== Tmem154 (Transmembrane protein 154) in Mus musculus ==

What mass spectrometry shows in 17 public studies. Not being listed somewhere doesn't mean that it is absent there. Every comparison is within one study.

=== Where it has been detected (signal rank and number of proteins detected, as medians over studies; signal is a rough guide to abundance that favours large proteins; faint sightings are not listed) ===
- mast cells  no. 1800 of 6600 (1 study)
- γδT17 cells  no. 1900 of 6100 (1 study)
- liver-recruited macrophages  no. 1800 of 4600 (1 study)
- B cells  no. 4500 of 7500 (1 study)
- IMG microglial cells  no. 4600 of 7700 (2 studies, 4400 to 4900)

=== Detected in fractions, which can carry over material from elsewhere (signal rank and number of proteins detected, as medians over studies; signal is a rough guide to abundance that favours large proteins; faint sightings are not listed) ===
- M1 myeloid leukemia cells, cell surface  no. 220 of 800 (1 study)
- bone marrow-derived dendritic cells, phagosomes  no. 680 of 2300 (1 study)
- induced regulatory T cells, cell surface  no. 700 of 2400 (1 study)

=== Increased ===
- day 4 neutrophils vs day 0 progenitors, control cells, in neutrophils differentiated from mouse Hoxb8 cells for 4 days vs mouse Hoxb8 cell-derived progenitors, before differentiation: quantified only in d4 control (n=3)
- IgE and IL-33 vs untreated, in cultured primary mouse mast cells: 1.9-fold (n=4)

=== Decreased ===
- TLR9 ligand added vs none, in wild-type B cells stimulated with anti-IgM and anti-CD40, in splenic CD23+ B cells from mice, purified and stimulated in vitro: 2.2-fold (n=4)
- TLR9 ligand added vs none, in Rock1 knockout B cells stimulated with anti-IgM and anti-CD40, in splenic CD23+ B cells from mice, purified and stimulated in vitro: 2-fold (n=4)
- CD3/CD28 activation for 24 h vs non-stimulated, empty vector, in primary CD4+ T cells from mice transduced with an empty vector: 1.6-fold (n=4)
- LPS (24 h) vs untreated, in wild type cells, in immortalized adult-derived mouse microglial (IMG) cells: 1.8-fold (n=3)
- LPS (24 h) vs untreated, in Kdm5b knockout cells, in immortalized adult-derived mouse microglial (IMG) cells: 2.1-fold (n=3)

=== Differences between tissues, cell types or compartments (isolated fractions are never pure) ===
- TIS vs parental cell lysate, in Mus musculus T-cell blasts: quantified only in CD4 TIS (n=3)
- exosomes vs parental cell lysate, in Mus musculus T-cell blasts: quantified only in CD8 exosomes (n=3)

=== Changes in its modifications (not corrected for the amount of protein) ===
- S110 phosphorylation (Q8C4Q9): JAK2 V617F vs wild-type JAK2, both untreated, in mouse Ba/F3 pro-B cells expressing JAK2: 1.8-fold lower (n=4)
- S110 phosphorylation (Q8C4Q9): EPO vs untreated, wild-type JAK2, in mouse Ba/F3 pro-B cells expressing JAK2: 2.1-fold lower (n=4)
- S110 phosphorylation (Q8C4Q9): ruxolitinib and EPO vs EPO alone, wild-type JAK2, in mouse Ba/F3 pro-B cells expressing JAK2: 2.7-fold higher (n=4)
- S113 phosphorylation (Q8C4Q9): JAK2 V617F vs wild-type JAK2, both untreated, in mouse Ba/F3 pro-B cells expressing JAK2: 2.3-fold lower (n=4)
- S113 phosphorylation (Q8C4Q9): HBSS starvation (1 h) vs fed DMEM, in ULK1-re-expressing cells, in ULK1/ULK2 double knockout mouse embryonic fibroblasts: 2.6-fold higher (n=5)
- S113 phosphorylation (Q8C4Q9): 72 h of epiblast-like cell induction vs untreated, in mouse embryonic stem cells (E14TG2a) differentiated towards epiblast-like cells: quantified only in 72 h (n=4)
- S177 phosphorylation (Q8C4Q9): quizartinib (24 h) vs untreated, in mouse Ba/F3 cells expressing FLT3-ITD with the insertion in the juxtamembrane domain: 2.8-fold higher (n=4)
- S177 phosphorylation (Q8C4Q9): 32 °C vs 37 °C, both in 350 mOsm/l medium, in quiescent primary lung fibroblasts from mice, grown to confluence in culture: 1.6-fold lower (n=2)
- Y160 phosphorylation (Q8C4Q9): JAK2 V617F vs wild-type JAK2, both untreated, in mouse Ba/F3 pro-B cells expressing JAK2: quantified only in WT untreated (n=4)